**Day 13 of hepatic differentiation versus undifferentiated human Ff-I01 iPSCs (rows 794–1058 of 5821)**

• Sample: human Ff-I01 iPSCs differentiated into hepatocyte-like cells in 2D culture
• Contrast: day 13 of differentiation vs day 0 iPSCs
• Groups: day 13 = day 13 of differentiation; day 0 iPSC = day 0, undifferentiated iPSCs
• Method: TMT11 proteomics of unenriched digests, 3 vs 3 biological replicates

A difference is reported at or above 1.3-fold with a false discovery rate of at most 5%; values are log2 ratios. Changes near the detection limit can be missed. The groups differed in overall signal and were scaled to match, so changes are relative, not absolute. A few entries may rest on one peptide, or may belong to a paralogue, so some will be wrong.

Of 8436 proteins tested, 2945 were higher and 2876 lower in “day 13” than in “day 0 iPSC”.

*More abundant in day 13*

| Gene | Protein | Log2 fold change | q |
| --- | --- | --- | --- |
| TMEM200B | Transmembrane protein 200B | +2.8 | 0.001 |
| KRT8 | Keratin, type II cytoskeletal 8 | +2.8 | 2e-05 |
| AK3 | GTP:AMP phosphotransferase AK3, mitochondrial | +2.8 | 3e-05 |
| CTBS | Di-N-acetylchitobiase | +2.8 | 0.0001 |
| SLC25A1 | Tricarboxylate transport protein, mitochondrial | +2.8 | 0.0002 |
| POGLUT3 | Protein O-glucosyltransferase 3 | +2.8 | 5e-05 |
| HSD3B7 | 3 beta-hydroxysteroid dehydrogenase type 7 | +2.8 | 0.0002 |
| SLC36A1 | Proton-coupled amino acid transporter 1 | +2.8 | 0.0003 |
| SPPL2A | Signal peptide peptidase-like 2A | +2.8 | 0.001 |
| DAP | Death-associated protein 1 | +2.8 | 0.0009 |
| PDLIM2 | PDZ and LIM domain protein 2 | +2.8 | 5e-05 |
| ECHDC2 | Enoyl-CoA hydratase domain-containing protein 2, mitochondrial | +2.8 | 0.0002 |
| MGAT1 | Alpha-1,3-mannosyl-glycoprotein 2-beta-N-acetylglucosaminyltransferase | +2.8 | 6e-05 |
| SUN2 | SUN domain-containing protein 2 | +2.8 | 7e-05 |
| MYO6 | Myosin VI | +2.8 | 0.0001 |
| ITGA3 | Integrin alpha-3 | +2.8 | 6e-05 |
| ANTXR2 | Anthrax toxin receptor 2 | +2.8 | 0.0001 |
| SLC30A10 | Calcium/manganese antiporter SLC30A10 | +2.8 | 0.05 |
| DSP | Desmoplakin | +2.8 | 4e-05 |
| COL5A1 | Collagen alpha-1(V) chain | +2.8 | 0.0008 |
| ST3GAL6 | Type 2 lactosamine alpha-2,3-sialyltransferase | +2.8 | 0.0002 |
| FZD6 | Frizzled-6 | +2.8 | 0.02 |
| ZNF800 | Zinc finger protein 800 | +2.8 | 0.001 |
| NPC1 | NPC intracellular cholesterol transporter 1 | +2.8 | 4e-05 |
| LAMA1 | Laminin subunit alpha-1 | +2.8 | 6e-05 |
| SLC38A10 | Solute carrier family 38 member 10 | +2.8 | 4e-05 |
| CDH1 | Cadherin-1 | +2.8 | 0.0002 |
| SPINT1 | Kunitz-type protease inhibitor 1 | +2.8 | 5e-05 |
| STEAP2 | Metalloreductase STEAP2 | +2.8 | 7e-05 |
| GGCX | Vitamin K-dependent gamma-carboxylase | +2.8 | 4e-05 |
| HSDL2 | Hydroxysteroid dehydrogenase-like protein 2 | +2.8 | 4e-05 |
| LYSMD3 | LysM and putative peptidoglycan-binding domain-containing protein 3 | +2.8 | 8e-05 |
| CADM1 | Cell adhesion molecule 1 | +2.8 | 4e-05 |
| ALCAM | CD166 antigen | +2.7 | 6e-05 |
| STON2 | Stonin-2 | +2.7 | 0.0009 |
| SEC61B | Protein transport protein Sec61 subunit beta | +2.7 | 7e-05 |
| EDEM1 | ER degradation-enhancing alpha-mannosidase-like protein 1 | +2.7 | 0.002 |
| TPST1 | Protein-tyrosine sulfotransferase 1 | +2.7 | 8e-05 |
| DHRS1 | Dehydrogenase/reductase SDR family member 1 | +2.7 | 0.0001 |
| MLEC | Malectin | +2.7 | 4e-05 |
| HOOK3 | Protein Hook homolog 3 | +2.7 | 3e-05 |
| COL2A1 | Collagen alpha-1(II) chain | +2.7 | 0.0005 |
| ARSE | Arylsulfatase E | +2.7 | 5e-05 |
| LIN54 | Protein lin-54 homolog | +2.7 | 0.002 |
| ZNF525 | Zinc finger protein 525 | +2.7 | 0.005 |
| SYNE3 | Nesprin-3 | +2.7 | 0.002 |
| BCAP31 | B-cell receptor-associated protein 31 | +2.7 | 4e-05 |
| F2RL1 | Proteinase-activated receptor 2 | +2.7 | 0.0002 |
| AKR1D1 | Aldo-keto reductase family 1 member D1 | +2.7 | 7e-05 |
| B4GALT7 | Beta-1,4-galactosyltransferase 7 | +2.7 | 7e-05 |
| SARM1 | NAD(+) hydrolase SARM1 | +2.7 | 6e-05 |
| AADAT | Kynurenine/alpha-aminoadipate aminotransferase, mitochondrial | +2.7 | 6e-05 |
| PIGN | GPI ethanolamine phosphate transferase 1 | +2.7 | 0.0003 |
| SLC2A10 | Solute carrier family 2, facilitated glucose transporter member 10 | +2.7 | 0.007 |
| FBN1 | Fibrillin-1 | +2.7 | 0.0007 |
| SPINT1 | Kunitz-type protease inhibitor 1 | +2.7 | 0.01 |
| HYAL1 | Hyaluronidase-1 | +2.7 | 0.001 |
| GOLIM4 | Golgi integral membrane protein 4 | +2.7 | 7e-05 |
| CTSV | Cathepsin L2 | +2.7 | 5e-05 |
| TSKU | Tsukushi | +2.7 | 0.0004 |
| TXNDC11 | Thioredoxin domain-containing protein 11 | +2.7 | 0.0008 |
| TMEM214 | Transmembrane protein 214 | +2.7 | 5e-05 |
| SLC46A3 | Lysosomal proton-coupled steroid conjugate and bile acid symporter SLC46A3 | +2.7 | 0.009 |
| SLC29A3 | Equilibrative nucleoside transporter 3 | +2.7 | 0.0001 |
| CCDC126 | Coiled-coil domain-containing protein 126 | +2.7 | 0.0007 |
| INPP4B | Type II inositol 3,4-bisphosphate 4-phosphatase | +2.7 | 0.0008 |
| ERRFI1 | ERBB receptor feedback inhibitor 1 | +2.7 | 0.0005 |
| PTP4A1 | Protein tyrosine phosphatase type IVA 1 | +2.7 | 0.0002 |
| RRBP1 | Ribosome-binding protein 1 | +2.7 | 5e-05 |
| GNG12 | Guanine nucleotide-binding protein G(I)/G(S)/G(O) subunit gamma-12 | +2.7 | 5e-05 |
| HSPG2 | Basement membrane-specific heparan sulfate proteoglycan core protein | +2.7 | 0.0005 |
| AGRN | Agrin | +2.7 | 5e-05 |
| RNF170 | E3 ubiquitin-protein ligase RNF170 | +2.7 | 0.0004 |
| ENTREP3 | Protein ENTREP3 | +2.7 | 0.003 |
| CD46 | Membrane cofactor protein | +2.7 | 0.0003 |
| LAMA5 | Laminin subunit alpha-5 | +2.6 | 6e-05 |
| RHBDF1 | Inactive rhomboid protein 1 | +2.6 | 0.0002 |
| RAP1A | Ras-related protein Rap-1A | +2.6 | 3e-05 |
| VIM | Vimentin | +2.6 | 5e-05 |
| HMGN2 | Non-histone chromosomal protein HMG-17 | +2.6 | 9e-05 |
| AGA | N(4)-(beta-N-acetylglucosaminyl)-L-asparaginase | +2.6 | 0.003 |
| SCAMP2 | Secretory carrier-associated membrane protein 2 | +2.6 | 4e-05 |
| SEC62 | Translocation protein SEC62 | +2.6 | 0.0002 |
| SLC35F6 | Solute carrier family 35 member F6 | +2.6 | 0.0002 |
| CLN3 | Battenin | +2.6 | 0.005 |
| LACTB | Serine beta-lactamase-like protein LACTB, mitochondrial | +2.6 | 4e-05 |
| SORBS2 | Sorbin and SH3 domain-containing protein 2 | +2.6 | 4e-05 |
| MAN2A2 | Alpha-mannosidase 2x | +2.6 | 0.002 |
| ROBO2 | Roundabout homolog 2 | +2.6 | 0.0004 |
| ZDHHC9 | Palmitoyltransferase | +2.6 | 0.003 |
| FBXO17 | F-box only protein 17 | +2.6 | 7e-05 |
| P2RX4 | P2X purinoceptor | +2.6 | 8e-05 |
| STT3A | Dolichyl-diphosphooligosaccharide--protein glycosyltransferase subunit STT3A | +2.6 | 4e-05 |
| GLTPD2 | Glycolipid transfer protein domain-containing protein 2 | +2.6 | 0.0002 |
| DECR2 | Peroxisomal 2,4-dienoyl-CoA reductase | +2.6 | 7e-05 |
| JCAD | Junctional cadherin 5-associated protein | +2.6 | 4e-05 |
| DPYS | Dihydropyrimidinase | +2.6 | 0.001 |
| RGN | Regucalcin | +2.6 | 0.002 |
| RAB11FIP3 | Rab11 family-interacting protein 3 | +2.6 | 0.0001 |
| BCAP29 | B-cell receptor-associated protein 29 | +2.6 | 6e-05 |
| TGOLN2 | Trans-Golgi network integral membrane protein 2 | +2.6 | 5e-05 |
| HNF1B | Hepatocyte nuclear factor 1-beta | +2.6 | 0.0001 |
| MAN1A2 | Mannosyl-oligosaccharide 1,2-alpha-mannosidase IB | +2.6 | 4e-05 |
| LMF1 | Lipase maturation factor 1 | +2.6 | 0.0005 |
| TRAK2 | Trafficking kinesin-binding protein 2 | +2.6 | 0.0006 |
| IRAG2 | Inositol 1,4,5-triphosphate receptor associated 2 | +2.6 | 0.03 |
| ACP3 | Prostatic acid phosphatase | +2.6 | 0.0002 |
| PLOD1 | Procollagen-lysine,2-oxoglutarate 5-dioxygenase 1 | +2.6 | 7e-05 |
| ACTN2 | Alpha-actinin-2 | +2.6 | 0.002 |
| AHNAK2 | Protein AHNAK2 | +2.6 | 9e-05 |
| AMACR | Alpha-methylacyl-CoA racemase | +2.6 | 7e-05 |
| MYL4 | Myosin light chain 4 | +2.6 | 0.003 |
| AGPAT2 | 1-acyl-sn-glycerol-3-phosphate acyltransferase beta | +2.6 | 0.0004 |
| PCYOX1 | Prenylcysteine oxidase 1 | +2.6 | 3e-05 |
| CTSA | Lysosomal protective protein | +2.6 | 4e-05 |
| KIFC3 | Kinesin-like protein | +2.6 | 0.01 |
| FZD5 | Frizzled-5 | +2.6 | 0.0007 |
| CTSZ | Cathepsin Z | +2.6 | 4e-05 |
| TMEM63A | Mechanosensitive cation channel TMEM63A | +2.6 | 7e-05 |
| UBXN4 | UBX domain-containing protein 4 | +2.5 | 7e-05 |
| LCP1 | Plastin-2 | +2.5 | 0.0002 |
| XPNPEP2 | Xaa-Pro aminopeptidase 2 | +2.5 | 0.001 |
| PRCP | Lysosomal Pro-X carboxypeptidase | +2.5 | 6e-05 |
| HP1BP3 | Heterochromatin protein 1-binding protein 3 | +2.5 | 4e-05 |
| SYVN1 | E3 ubiquitin-protein ligase synoviolin | +2.5 | 0.003 |
| CGN | Cingulin | +2.5 | 5e-05 |
| RTN1 | Reticulon-1 | +2.5 | 0.003 |
| DECR1 | 2,4-dienoyl-CoA reductase [(3E)-enoyl-CoA-producing], mitochondrial | +2.5 | 4e-05 |
| SPNS1 | Protein spinster homolog 1 | +2.5 | 9e-05 |
| RBMS2 | RNA-binding motif, single-stranded-interacting protein 2 | +2.5 | 0.0001 |
| EMILIN2 | EMILIN-2 | +2.5 | 0.002 |
| PRSS23 | Serine protease 23 | +2.5 | 0.001 |

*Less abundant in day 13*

| Gene | Name | Log2 fold change | q |
| --- | --- | --- | --- |
| BLVRA | Biliverdin reductase A | -2.2 | 7e-05 |
| ZNF532 | Zinc finger protein 532 | -2.2 | 0.0002 |
| CDC25C | M-phase inducer phosphatase 3 | -2.2 | 0.002 |
| TKT | Transketolase | -2.2 | 4e-05 |
| HPF1 | Histone PARylation factor 1 | -2.2 | 5e-05 |
| CEP97 | Centrosomal protein of 97 kDa | -2.2 | 0.0006 |
| KNSTRN | Small kinetochore-associated protein | -2.2 | 0.0002 |
| SMAD1 | Mothers against decapentaplegic homolog 1 | -2.2 | 0.0006 |
| HIRIP3 | HIRA-interacting protein 3 | -2.2 | 0.0003 |
| AK1 | Adenylate kinase isoenzyme 1 | -2.2 | 8e-05 |
| CASP9 | Caspase | -2.2 | 0.0006 |
| POLE | DNA polymerase | -2.2 | 0.0004 |
| GPN3 | GPN-loop GTPase 3 | -2.2 | 0.0007 |
| MAP1B | Microtubule-associated protein 1B | -2.2 | 0.0002 |
| TTLL12 | Tubulin--tyrosine ligase-like protein 12 | -2.2 | 6e-05 |
| CLIP2 | CAP-Gly domain-containing linker protein 2 | -2.2 | 0.0002 |
| EIF1AD | Probable RNA-binding protein EIF1AD | -2.2 | 0.0001 |
| CDCA3 | Cell division cycle-associated protein 3 | -2.2 | 0.0005 |
| GSDMD | Gasdermin-D | -2.2 | 0.0002 |
| TTF2 | Transcription termination factor 2 | -2.2 | 0.0002 |
| ARL2 | ADP-ribosylation factor-like protein 2 | -2.2 | 7e-05 |
| RAN | GTP-binding nuclear protein Ran | -2.2 | 8e-05 |
| PSIP1 | PC4 and SFRS1-interacting protein | -2.2 | 7e-05 |
| TATDN1 | Deoxyribonuclease TATDN1 | -2.2 | 0.0001 |
| FHL3 | Four and a half LIM domains protein 3 | -2.2 | 0.0001 |
| IPO7 | Importin-7 | -2.2 | 6e-05 |
| HSP90AB1 | Heat shock protein HSP 90-beta | -2.2 | 4e-05 |
| ECD | Protein ecdysoneless homolog | -2.2 | 0.0001 |
| TBCD | Tubulin-specific chaperone D | -2.2 | 0.0001 |
| NUBP1 | Cytosolic Fe-S cluster assembly factor NUBP1 | -2.2 | 6e-05 |
| NFATC2IP | NFATC2-interacting protein | -2.2 | 0.0002 |
| LDHA | L-lactate dehydrogenase A chain | -2.2 | 0.0001 |
| RAD51 | DNA repair protein RAD51 homolog 1 | -2.2 | 0.0009 |
| ZNF738 | Protein ZNF738 | -2.1 | 0.0005 |
| MND1 | Meiotic nuclear division protein 1 homolog | -2.1 | 0.0004 |
| KIF3C | Kinesin-like protein | -2.1 | 0.005 |
| LSM14B | Protein LSM14 homolog B | -2.1 | 0.0002 |
| USP13 | Ubiquitin carboxyl-terminal hydrolase 13 | -2.1 | 0.0001 |
| RAD18 | E3 ubiquitin-protein ligase RAD18 | -2.1 | 0.001 |
| NUDC | Nuclear migration protein nudC | -2.1 | 5e-05 |
| MLH1 | DNA mismatch repair protein Mlh1 | -2.1 | 0.0002 |
| PROCR | Endothelial protein C receptor | -2.1 | 0.0003 |
| NACC1 | Nucleus accumbens-associated protein 1 | -2.1 | 7e-05 |
| TUT1 | Speckle targeted PIP5K1A-regulated poly(A) polymerase | -2.1 | 0.0003 |
| TGIF1 | Homeobox protein TGIF1 | -2.1 | 0.0002 |
| WRAP73 | WD repeat-containing protein WRAP73 | -2.1 | 0.0002 |
| SNUPN | Snurportin-1 | -2.1 | 0.0007 |
| BTF3 | Transcription factor BTF3 | -2.1 | 6e-05 |
| TRMT1 | tRNA (guanine(26)-N(2))-dimethyltransferase | -2.1 | 8e-05 |
| OBI1 | ORC ubiquitin ligase 1 | -2.1 | 0.0002 |
| HYPK | Huntingtin-interacting protein K | -2.1 | 0.0001 |
| MLLT11 | Protein AF1q | -2.1 | 0.009 |
| SLC4A7 | Sodium bicarbonate cotransporter 3 | -2.1 | 0.0001 |
| PCNP | PEST proteolytic signal-containing nuclear protein | -2.1 | 6e-05 |
| PRMT1 | Protein arginine N-methyltransferase 1 | -2.1 | 9e-05 |
| POLA1 | DNA polymerase | -2.1 | 0.007 |
| AARS1 | Alanine--tRNA ligase, cytoplasmic | -2.1 | 5e-05 |
| NRD1 | Nardilysin | -2.1 | 4e-05 |
| CHRAC1 | Chromatin accessibility complex protein 1 | -2.1 | 0.0002 |
| CENPX | Centromere protein X | -2.1 | 0.002 |
| NAF1 | H/ACA ribonucleoprotein complex non-core subunit NAF1 | -2.1 | 0.0002 |
| MYG1 | MYG1 exonuclease | -2.1 | 6e-05 |
| NBEA | Neurobeachin | -2.1 | 0.0006 |
| HSP90AB2P | Putative heat shock protein HSP 90-beta 2 | -2.1 | 8e-05 |
| PPM1B | Protein phosphatase 1B | -2.1 | 0.0001 |
| CD200 | OX-2 membrane glycoprotein | -2.1 | 0.0009 |
| PRPSAP1 | Phosphoribosyl pyrophosphate synthase-associated protein 1 | -2.1 | 0.0002 |
| INPP5B | Type II inositol 1,4,5-trisphosphate 5-phosphatase | -2.1 | 0.001 |
| RPS6KA1 | Ribosomal protein S6 kinase | -2.1 | 6e-05 |
| SUPT16H | FACT complex subunit SPT16 | -2.1 | 5e-05 |
| KIFC1 | Kinesin-like protein KIFC1 | -2.1 | 0.0001 |
| SKP2 | S-phase kinase-associated protein 2 | -2.1 | 0.001 |
| CDK4 | Cyclin-dependent kinase 4 | -2.1 | 0.0002 |
| RPA2 | Replication protein A 32 kDa subunit | -2.1 | 0.0001 |
| ZNF195 | Zinc finger protein 195 | -2.1 | 0.001 |
| FABP7 | Fatty acid-binding protein, brain | -2.1 | 0.002 |
| MAT2B | Methionine adenosyltransferase 2 subunit beta | -2.1 | 0.0001 |
| ORC6 | Origin recognition complex subunit 6 | -2.1 | 0.0002 |
| KIF20B | Kinesin-like protein KIF20B | -2.0 | 0.001 |
| DNAAF5 | Dynein axonemal assembly factor 5 | -2.0 | 8e-05 |
| KIAA0368 | Proteasome-associated protein ECM29 homolog | -2.0 | 7e-05 |
| SH3GLB2 | Endophilin-B2 | -2.0 | 0.0002 |
| CTTNBP2 | Cortactin-binding protein 2 | -2.0 | 0.0003 |
| TMEM55A | Type 2 phosphatidylinositol 4,5-bisphosphate 4-phosphatase | -2.0 | 0.0004 |
| UBE3D | E3 ubiquitin-protein ligase E3D | -2.0 | 0.0009 |
| RPL22L1 | 60S ribosomal protein L22-like 1 | -2.0 | 0.0004 |
| PSMG1 | Proteasome assembly chaperone 1 | -2.0 | 0.0002 |
| IQCB1 | IQ calmodulin-binding motif-containing protein 1 | -2.0 | 0.0005 |
| FGFBP3 | Fibroblast growth factor-binding protein 3 | -2.0 | 0.006 |
| RAD51D | DNA repair protein RAD51 homolog 4 | -2.0 | 0.002 |
| BARD1 | BRCA1-associated RING domain protein 1 | -2.0 | 0.0005 |
| FOXO1 | Forkhead box protein O1 | -2.0 | 0.003 |
| TSN | Translin | -2.0 | 6e-05 |
| YTHDF2 | YTH domain-containing family protein 2 | -2.0 | 0.0001 |
| USP48 | Ubiquitin carboxyl-terminal hydrolase 48 | -2.0 | 0.0001 |
| NAA50 | N-alpha-acetyltransferase 50 | -2.0 | 7e-05 |
| GSTT1 | Glutathione S-transferase theta-1 | -2.0 | 0.0004 |
| MTR | Methionine synthase | -2.0 | 9e-05 |
| FBLIM1 | Filamin-binding LIM protein 1 | -2.0 | 0.0004 |
| HSPB8 | Heat shock protein beta-8 | -2.0 | 0.03 |
| PSME3 | Proteasome activator complex subunit 3 | -2.0 | 0.0001 |
| HASPIN | Serine/threonine-protein kinase haspin | -2.0 | 0.001 |
| SH3BGRL | Adapter SH3BGRL | -2.0 | 0.0003 |
| GLMN | Glomulin | -2.0 | 0.0001 |
| LOXL2 | Lysyl oxidase homolog 2 | -2.0 | 0.004 |
| SIRT1 | NAD-dependent protein deacetylase sirtuin-1 | -2.0 | 9e-05 |
| TNPO3 | Transportin-3 | -2.0 | 8e-05 |
| ZBTB3 | Zinc finger and BTB domain-containing protein 3 | -2.0 | 0.001 |
| GSTM1 | Glutathione S-transferase Mu 1 | -2.0 | 0.0002 |
| XPO5 | Exportin-5 | -2.0 | 7e-05 |
| CARM1 | Histone-arginine methyltransferase CARM1 | -2.0 | 7e-05 |
| NAA40 | N-alpha-acetyltransferase 40 | -2.0 | 0.0002 |
| SPC25 | Kinetochore protein Spc25 | -2.0 | 0.0009 |
| IPO9 | Importin-9 | -2.0 | 9e-05 |
| RIF1 | Telomere-associated protein RIF1 | -2.0 | 7e-05 |
| PIR | Pirin | -2.0 | 0.0001 |
| RPA1 | Replication protein A 70 kDa DNA-binding subunit | -2.0 | 0.0001 |
| NUDCD2 | NudC domain-containing protein 2 | -2.0 | 9e-05 |
| DNAJB6 | DnaJ homolog subfamily B member 6 | -2.0 | 0.0001 |
| THADA | tRNA (32-2'-O)-methyltransferase regulator THADA | -2.0 | 0.0004 |
| LTV1 | Protein LTV1 homolog | -2.0 | 0.0001 |
| KIF14 | Kinesin-like protein KIF14 | -2.0 | 0.0007 |
| APBA2 | Amyloid-beta A4 precursor protein-binding family A member 2 | -2.0 | 0.007 |
| NAE1 | NEDD8-activating enzyme E1 regulatory subunit | -2.0 | 0.0001 |
| G6PD | Glucose-6-phosphate 1-dehydrogenase | -2.0 | 5e-05 |
| ATXN10 | Ataxin-10 | -2.0 | 8e-05 |
| CUEDC2 | CUE domain-containing protein 2 | -2.0 | 0.0007 |
| LARS1 | Leucine--tRNA ligase, cytoplasmic | -2.0 | 7e-05 |
| SLC1A5 | Neutral amino acid transporter B(0) | -2.0 | 0.0009 |
| EEF1A2 | Elongation factor 1-alpha 2 | -2.0 | 0.0009 |
| NUDCD1 | NudC domain-containing protein 1 | -2.0 | 8e-05 |
| IRF3 | Interferon regulatory factor 3 | -2.0 | 0.0002 |
| ARHGAP4 | Rho GTPase-activating protein 4 | -2.0 | 0.002 |